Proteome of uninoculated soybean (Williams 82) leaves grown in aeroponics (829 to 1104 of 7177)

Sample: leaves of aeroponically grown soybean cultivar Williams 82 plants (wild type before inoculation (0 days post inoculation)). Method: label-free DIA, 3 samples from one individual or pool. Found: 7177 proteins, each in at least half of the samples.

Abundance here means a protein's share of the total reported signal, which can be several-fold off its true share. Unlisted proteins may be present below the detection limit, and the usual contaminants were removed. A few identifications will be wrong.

| symbol | description | share (%) |
| --- | --- | --- |
| LOC100784482 | Rhodanese domain-containing protein | 0.018 |
| LOC100306108 | Uncharacterized protein | 0.018 |
| LOC100782305 | 50S ribosomal protein L31 | 0.018 |
| LOC100807863 | Ycf54-like protein | 0.018 |
| GLYMA_12G078100 | RuBisCO large subunit-binding protein subunit alpha, chloroplastic | 0.018 |
| GLYMA_18G091500 | NAD-dependent epimerase/dehydratase domain-containing protein | 0.018 |
| A0A0R0EXW6 | AAA+ ATPase domain-containing protein | 0.018 |
| LOC100526984 | NADH dehydrogenase [ubiquinone] 1 alpha subcomplex subunit 5, mitochondrial | 0.018 |
| LOC100820335 | Chlorophyll a-b binding protein, chloroplastic | 0.018 |
| LOC100816053 | Glycosyltransferase | 0.018 |
| A0A0R0KGZ8 | UMP-CMP kinase | 0.018 |
| LOC100799342 | HMA domain-containing protein | 0.018 |
| LOC100795474 | glucan endo-1,3-beta-D-glucosidase | 0.017 |
| I1JGV6 | Plant heme peroxidase family profile domain-containing protein | 0.017 |
| LOC100794040 | Peptidase S9 prolyl oligopeptidase catalytic domain-containing protein | 0.017 |
| GLYMA_13G214600 | Acyl carrier protein | 0.017 |
| LOC100781680 | oxoglutarate dehydrogenase (succinyl-transferring) | 0.017 |
| LOC100782177 | Alliinase C-terminal domain-containing protein | 0.017 |
| RPS11 | Small ribosomal subunit protein uS17 | 0.017 |
| LOC100814183 | Aspartate/glutamate/uridylate kinase domain-containing protein | 0.017 |
| LOC100306505 | UspA domain-containing protein | 0.017 |
| GLYMA_02G303000 | Fructose-bisphosphate aldolase | 0.017 |
| C6SXB4 | Uncharacterized protein | 0.017 |
| LOC100814341 | Protein THYLAKOID FORMATION1, chloroplastic | 0.017 |
| LOC100785914 | STI1 domain-containing protein | 0.017 |
| GLYMA_13G318200 | Uncharacterized protein | 0.017 |
| LOC100500171 | 60S ribosomal protein L38 | 0.017 |
| GLYMA_02G120900 | UDP-arabinopyranose mutase | 0.017 |
| EF1BGAMMA4 | EF1Bgamma class glutathione S-transferase | 0.017 |
| LOC100786882 | RRM domain-containing protein | 0.017 |
| LOC100789135 | Importin subunit alpha | 0.017 |
| LOC100792324 | 60S ribosomal protein L7a | 0.017 |
| GmSGT3 | Soyasaponin III rhamnosyltransferase | 0.017 |
| LOC100798079 | Uncharacterized protein | 0.017 |
| LOC100820630 | Enoyl reductase (ER) domain-containing protein | 0.017 |
| LOC100812918 | 2-isopropylmalate synthase | 0.017 |
| rpl2-A | Large ribosomal subunit protein uL2cz | 0.017 |
| LOC100794318 | Carboxypeptidase | 0.017 |
| GLYMA_04G226900 | Large ribosomal subunit protein uL6 alpha-beta domain-containing protein | 0.017 |
| GSTU4 | glutathione transferase | 0.017 |
| I1N8P5 | Tubulin beta chain | 0.017 |
| GLYMA_14G049500 | aminocyclopropanecarboxylate oxidase | 0.017 |
| LOC100776597 | ATP-dependent 6-phosphofructokinase | 0.017 |
| LOC100797017 | Benzyl alcohol O-benzoyltransferase | 0.017 |
| LOC100819843 | UDP-glucuronate decarboxylase | 0.017 |
| GLYMA_19G145800 | Rhodanese domain-containing protein | 0.017 |
| LOC100815246 | Enoyl reductase (ER) domain-containing protein | 0.017 |
| LOC100813370 | T-complex protein 1 subunit gamma | 0.017 |
| GLYMA_04G228400 | Sigma 54 modulation/S30EA ribosomal protein C-terminal domain-containing protein | 0.017 |
| PIP2-8 | Uncharacterized protein | 0.017 |
| LOC100820337 | CobW C-terminal domain-containing protein | 0.017 |
| LOC100797102 | PLAT domain-containing protein | 0.017 |
| LOC100499738 | Proteasome subunit beta | 0.017 |
| GLYMA_10G184900 | Peptidase M20 dimerisation domain-containing protein | 0.017 |
| LOC100802032 | Ferredoxin--NADP reductase, chloroplastic | 0.017 |
| LOC100808499 | HP domain-containing protein | 0.017 |
| C6SVL7 | UBC core domain-containing protein | 0.017 |
| LOC100799124 | RRM domain-containing protein | 0.017 |
| GLYMA_02G133900 | Alpha/beta hydrolase fold-3 domain-containing protein | 0.017 |
| GLYMA_19G078900 | Uncharacterized protein | 0.017 |
| LOC100806281 | NAD-dependent epimerase/dehydratase domain-containing protein | 0.017 |
| LOC100805950 | S1 motif domain-containing protein | 0.017 |
| GLYMA_16G142600 | V-type proton ATPase subunit H | 0.017 |
| LOC100806389 | Uncharacterized protein | 0.017 |
| LOC100789070 | NAD-dependent epimerase/dehydratase domain-containing protein | 0.017 |
| I1JE09 | 40S ribosomal protein S16 | 0.017 |
| LOC100819556 | ADP/ATP translocase | 0.017 |
| LOC100800733 | Alpha/beta hydrolase fold-3 domain-containing protein | 0.017 |
| LOC100807846 | HP domain-containing protein | 0.017 |
| LOC100803679 | Uncharacterized protein | 0.017 |
| GLYMA_18G041100 | Glutamine synthetase | 0.017 |
| LOC100816737 | Pyruvate dehydrogenase E1 component subunit alpha | 0.017 |
| I1L3S2 | Proteasome subunit alpha type | 0.017 |
| GLYMA_14G070500 | Thioredoxin domain-containing protein | 0.017 |
| LOC100803962 | UDP-glucose 6-dehydrogenase | 0.017 |
| I1LNB1 | 3-oxoacyl-[acyl-carrier-protein] reductase | 0.017 |
| CYN | Cyanate hydratase | 0.017 |
| LOC100810258 | allantoinase | 0.017 |
| LOC100801145 | 50S ribosomal protein L27, chloroplastic | 0.017 |
| Aox2b | Ubiquinol oxidase | 0.017 |
| LOC100800885 | 2,4-dienoyl-CoA reductase [(3E)-enoyl-CoA-producing] | 0.016 |
| LOC100811654 | 60S ribosomal protein L12 | 0.016 |
| LOC100500325 | Bet v I/Major latex protein domain-containing protein | 0.016 |
| GLYMA_11G095100 | glucan endo-1,3-beta-D-glucosidase | 0.016 |
| LOC100814656 | Fibrillarin | 0.016 |
| A0A0R0F8Z5 | Xylose isomerase | 0.016 |
| GLYMA_07G028600 | glycerol kinase | 0.016 |
| GLYMA_18G114900 | 23 kDa subunit of oxygen evolving system of photosystem II | 0.016 |
| GLYMA_02G000900 | BolA-like protein | 0.016 |
| LOC100800219 | Peroxidase | 0.016 |
| LOC100785447 | PsbP C-terminal domain-containing protein | 0.016 |
| LOC100805393 | magnesium-protoporphyrin IX monomethyl ester (oxidative) cyclase | 0.016 |
| LOC100776582 | chitinase | 0.016 |
| LOC100817154 | Uroporphyrinogen decarboxylase | 0.016 |
| GLYMA_02G019600 | Uncharacterized protein | 0.016 |
| LOC100783077 | Uncharacterized protein | 0.016 |
| GLYMA_20G129700 | S-methyl-5-thioribose kinase | 0.016 |
| LOC100818990 | dihydropyrimidine dehydrogenase (NADP(+)) | 0.016 |
| GMP1 | mannose-1-phosphate guanylyltransferase | 0.016 |
| LOC100793282 | Proteasome subunit alpha type | 0.016 |
| LOC100775837 | Peroxidase | 0.016 |
| GLYMA_09G258000 | Cysteine synthase | 0.016 |
| LOC100782906 | Ferredoxin | 0.016 |
| GLYMA_13G275800 | Phytocyanin domain-containing protein | 0.016 |
| LOC100809224 | protein-disulfide reductase | 0.016 |
| GLYMA_10G058200 | Phenylalanine ammonia-lyase | 0.016 |
| LOC100807439 | Uncharacterized protein | 0.016 |
| LOC100791599 | DJ-1/PfpI domain-containing protein | 0.016 |
| LOC100777628 | RNA helicase | 0.016 |
| GLYMA_08G256600 | allene-oxide cyclase | 0.016 |
| GLYMA_20G130000 | Plant basic secretory protein (BSP) family protein | 0.016 |
| GLYMA_06G137800 | NAC-A/B domain-containing protein | 0.016 |
| LOC100804480 | Uncharacterized protein | 0.016 |
| LOC100818917 | Non-specific lipid-transfer protein | 0.016 |
| LOC100802258 | tryptophan synthase | 0.016 |
| LOC100811797 | Eukaryotic translation initiation factor 3 subunit F | 0.016 |
| LOC100785055 | H15 domain-containing protein | 0.016 |
| GLYMA_03G176400 | ATP phosphoribosyltransferase | 0.016 |
| rps19 | Small ribosomal subunit protein uS19c | 0.016 |
| GLYMA_07G014600 | Acid phosphatase | 0.016 |
| GLYMA_06G225800 | Nucleoid-associated protein | 0.016 |
| I1KI04 | Cyanobacterial aminoacyl-tRNA synthetase CAAD domain-containing protein | 0.016 |
| I1JYG7 | NAC-A/B domain-containing protein | 0.016 |
| LOC100804547 | Thaumatin-like protein | 0.016 |
| C6SWI9 | Photosystem I reaction center subunit VI | 0.016 |
| LOC100817028 | ATP synthase subunit b', chloroplastic | 0.016 |
| LOC100784319 | adenylate kinase | 0.016 |
| LOC100794084 | 2-carboxy-D-arabinitol-1-phosphatase | 0.016 |
| LOC100802918 | 40S ribosomal protein S24 | 0.016 |
| GLYMA_15G042100 | Cupin type-1 domain-containing protein | 0.016 |
| LOC547816 | Large ribosomal subunit protein uL10-like insertion domain-containing protein | 0.016 |
| LOC100782499 | Steroid 5-alpha reductase C-terminal domain-containing protein | 0.016 |
| LOC100805878 | DUF1995 domain-containing protein | 0.016 |
| LOC100805754 | Gamma-interferon-inducible lysosomal thiol reductase | 0.016 |
| I1MHG6 | aldehyde dehydrogenase (NAD(+)) | 0.016 |
| LOC100817906 | Probable alanine--tRNA ligase, chloroplastic | 0.016 |
| LOC100789781 | Cytochrome c domain-containing protein | 0.016 |
| LEA-2 | Late-embryogenesis abundant protein 2 | 0.016 |
| rps15 | Small ribosomal subunit protein uS15c | 0.016 |
| GLYMA_09G134500 | C2 domain-containing protein | 0.016 |
| clpP | ATP-dependent Clp protease proteolytic subunit | 0.016 |
| LOC100804943 | Short-chain dehydrogenase/reductase | 0.016 |
| SNAP18 | Alpha-SNAP protein | 0.016 |
| LOC100527698 | Ribosomal protein | 0.016 |
| LOC100779964 | Protein THYLAKOID FORMATION1, chloroplastic | 0.016 |
| GLYMA_10G039000 | Succinate--CoA ligase | 0.015 |
| LOC100811267 | RRM domain-containing protein | 0.015 |
| LOC100794078 | Probable 6-phosphogluconolactonase | 0.015 |
| LOC100305556 | 60S ribosomal protein L22-2 | 0.015 |
| LOC100803110 | U2A'/phosphoprotein 32 family A C-terminal domain-containing protein | 0.015 |
| I1LGM0 | Uncharacterized protein | 0.015 |
| I1KZJ0 | Uncharacterized protein | 0.015 |
| LOC100795966 | NAD-dependent epimerase/dehydratase domain-containing protein | 0.015 |
| LOC100792657 | NADP-dependent oxidoreductase domain-containing protein | 0.015 |
| LOC100814852 | RRM domain-containing protein | 0.015 |
| LOC100778569 | Large ribosomal subunit protein uL18c | 0.015 |
| GLYMA_05G001000 | Methionyl-tRNA formyltransferase, mitochondrial | 0.015 |
| LOC100804924 | Protein disulfide-isomerase | 0.015 |
| LOC100306467 | VOC domain-containing protein | 0.015 |
| LOC102670317 | NADP-dependent oxidoreductase domain-containing protein | 0.015 |
| A0A0R0HDU0 | Isopropylmalate dehydrogenase-like domain-containing protein | 0.015 |
| GLYMA_09G249200 | Thioredoxin domain-containing protein | 0.015 |
| LOC100814417 | Coatomer subunit beta | 0.015 |
| LOC100785563 | Photosystem I reaction center subunit psaK, chloroplastic | 0.015 |
| LOC100792107 | spermidine synthase | 0.015 |
| LOC100806545 | Malic enzyme | 0.015 |
| LOC100796767 | Protein THYLAKOID FORMATION1, chloroplastic | 0.015 |
| LOC100817682 | FAD/NAD(P)-binding domain-containing protein | 0.015 |
| GLYMA_14G058300 | Clathrin heavy chain | 0.015 |
| LOC100805113 | NAD(P)H dehydrogenase (quinone) | 0.015 |
| LOC100779929 | RRM domain-containing protein | 0.015 |
| LOC100808771 | D-3-phosphoglycerate dehydrogenase | 0.015 |
| LOC100819867 | carbamoyl-phosphate synthase (glutamine-hydrolyzing) | 0.015 |
| LOC100791799 | FAD-binding PCMH-type domain-containing protein | 0.015 |
| LOC100801468 | FAS1 domain-containing protein | 0.015 |
| LOC100786939 | Adenosylhomocysteinase | 0.015 |
| CAS | Rhodanese domain-containing protein | 0.015 |
| LOC100775285 | Uncharacterized protein | 0.015 |
| LOC100799564 | Ferredoxin thioredoxin reductase alpha chain domain-containing protein | 0.015 |
| LOC548006 | Mitochondrial phosphate transporter | 0.015 |
| LOC100806500 | NADP-dependent oxidoreductase domain-containing protein | 0.015 |
| LOC100779950 | SUF system FeS cluster assembly SufBD N-terminal domain-containing protein | 0.015 |
| LOC100779254 | Fe-S metabolism associated domain-containing protein | 0.015 |
| LOC100819758 | L-ascorbate oxidase | 0.015 |
| LOC100780778 | ATP synthase F1 complex delta/epsilon subunit N-terminal domain-containing protein | 0.015 |
| LOC100802887 | Lipoxygenase | 0.015 |
| LOC100819481 | 4-hydroxy-3-methylbut-2-en-1-yl diphosphate synthase | 0.015 |
| LOC100786658 | Xanthoxin dehydrogenase | 0.015 |
| LOC100782001 | Succinate--CoA ligase | 0.015 |
| LOC100796793 | Galactokinase | 0.015 |
| LOC100500578 | NADH:ubiquinone oxidoreductase intermediate-associated protein 30 domain-containing protein | 0.015 |
| LOC100790952 | Succinate--CoA ligase | 0.015 |
| infA | Translation initiation factor IF-1, chloroplastic | 0.015 |
| LOC100805390 | NADH-cytochrome b5 reductase | 0.015 |
| LOC100811630 | Actin | 0.015 |
| LOC100785837 | C2 NT-type domain-containing protein | 0.015 |
| LOC100808847 | V-type proton ATPase subunit D | 0.015 |
| LOC100798053 | Sulfurtransferase | 0.015 |
| LOC100817713 | non-specific serine/threonine protein kinase | 0.015 |
| LOC100799603 | ATP synthase F1 complex delta/epsilon subunit N-terminal domain-containing protein | 0.015 |
| GSTa | Glutathione S-transferase | 0.015 |
| GLYMA_06G236200 | 30S ribosomal protein S20, chloroplastic | 0.015 |
| GLYMA_12G226100 | protein-serine/threonine phosphatase | 0.015 |
| GLYMA_03G068700 | Metal-dependent protein hydrolase | 0.015 |
| C6SYS4 | Small ribosomal subunit protein uS10 domain-containing protein | 0.015 |
| GLYMA_18G237400 | Large ribosomal subunit protein uL5c | 0.015 |
| TUBB1 | Tubulin beta-1 chain | 0.015 |
| LOC100799440 | Protein phosphatase 2A structural subunit | 0.015 |
| LOC100789495 | UBC core domain-containing protein | 0.015 |
| LOC100807007 | Beta-adaptin-like protein | 0.015 |
| LOC100794766 | GrpE protein homolog | 0.015 |
| GLYMA_19G190900 | phosphopyruvate hydratase | 0.015 |
| petB | Cytochrome b6 | 0.015 |
| GLYMA_19G260600 | Cyanobacterial aminoacyl-tRNA synthetase CAAD domain-containing protein | 0.015 |
| LOC100778071 | Gfo/Idh/MocA-like oxidoreductase N-terminal domain-containing protein | 0.015 |
| LOC547523 | Ferric leghemoglobin reductase-2 | 0.014 |
| GLYMA_04G133100 | MGS-like domain-containing protein | 0.014 |
| LOC100788618 | Peptidase A1 domain-containing protein | 0.014 |
| LOC100788630 | Peptidase A1 domain-containing protein | 0.014 |
| GLYMA_04G107900 | UspA domain-containing protein | 0.014 |
| GLYMA_03G120900 | NAC-A/B domain-containing protein | 0.014 |
| LOC100791245 | Peptidase A1 domain-containing protein | 0.014 |
| LOC100820540 | Prolyl endopeptidase | 0.014 |
| LOC100783267 | Bet v I/Major latex protein domain-containing protein | 0.014 |
| LOC100776622 | Glutamyl-tRNA(Gln) amidotransferase subunit A, chloroplastic/mitochondrial | 0.014 |
| A0A0R4J3N1 | AAA+ ATPase domain-containing protein | 0.014 |
| AAT | Aspartate aminotransferase | 0.014 |
| ALAAT1 | alanine transaminase | 0.014 |
| gdh1 | Glutamate dehydrogenase | 0.014 |
| I1LE84 | Thiamine thiazole synthase, chloroplastic | 0.014 |
| LOC100305508 | Uncharacterized protein | 0.014 |
| LOC100817183 | Selenoprotein O | 0.014 |
| LOC100306643 | Large ribosomal subunit protein uL24c | 0.014 |
| C6T8Y2 | monodehydroascorbate reductase (NADH) | 0.014 |
| GLYMA_11G035200 | Acyl-coenzyme A oxidase | 0.014 |
| GLYMA_15G267100 | Small ribosomal subunit protein uS2 | 0.014 |
| LOC100805334 | Uncharacterized protein | 0.014 |
| LOC100809400 | NADP-dependent oxidoreductase domain-containing protein | 0.014 |
| GLYMA_17G254900 | Cysteine proteinase | 0.014 |
| LOC100791259 | Hyaluronan/mRNA-binding protein domain-containing protein | 0.014 |
| LOC100785157 | Thioredoxin domain-containing protein | 0.014 |
| LOC100784385 | Galactose oxidase-like Early set domain-containing protein | 0.014 |
| GLYMA_03G147900 | Dirigent protein | 0.014 |
| LOC100793382 | Uncharacterized protein | 0.014 |
| LOC100527532 | Fructose-bisphosphate aldolase | 0.014 |
| LOC100818132 | Coatomer subunit beta' | 0.014 |
| LOC100811178 | GTP-binding protein SAR1A | 0.014 |
| LOC100794803 | Aconitate hydratase | 0.014 |
| LOC100783652 | Uncharacterized protein | 0.014 |
| LOC100802854 | Proteasome subunit alpha type | 0.014 |
| LOC100788585 | threonine synthase | 0.014 |
| LOC100797842 | Cysteine proteinase inhibitor | 0.014 |
| CHS13 | chalcone synthase | 0.014 |
| LOC100789402 | caffeate O-methyltransferase | 0.014 |
| GLYMA_03G118800 | RRM domain-containing protein | 0.014 |
| GLYMA_06G118500 | chalcone synthase | 0.014 |
| I1KAG7 | VHS domain-containing protein | 0.014 |
| LOC100818130 | T-complex protein 1 subunit alpha | 0.014 |
| LOC100783691 | anthranilate synthase | 0.014 |
| LOC100500200 | Enoyl reductase (ER) domain-containing protein | 0.014 |
| LOC100305645 | Putative ribosomal protein S15 | 0.014 |
| LOC547631 | Cysteine synthase | 0.014 |
| LOC100797019 | Phospho-2-dehydro-3-deoxyheptonate aldolase | 0.014 |
| LOC100806646 | Alpha-1,4 glucan phosphorylase | 0.014 |
| GLYMA_03G114100 | peptidylprolyl isomerase | 0.014 |
| C6TLF4 | RRM domain-containing protein | 0.014 |
| LOC100305501 | Remorin C-terminal domain-containing protein | 0.014 |
| LOC100817350 | Pectinesterase | 0.014 |
| LOC100170726 | Peroxisomal short-chain dehydrogenase/reductase family protein | 0.014 |
| C6TJB3 | Nucleosome assembly protein | 0.014 |
| LOC100818572 | phosphoribosylformylglycinamidine synthase | 0.014 |
| I1JS33 | RRM domain-containing protein | 0.014 |
| GLYMA_17G002400 | 2-C-methyl-D-erythritol 4-phosphate cytidylyltransferase | 0.014 |
| LOC100809416 | NADPH-dependent aldehyde reductase-like protein, chloroplastic | 0.014 |
| LOC100780415 | Dolichyl-diphosphooligosaccharide--protein glycosyltransferase subunit 2 | 0.014 |
| cope1 | Coatomer subunit epsilon | 0.014 |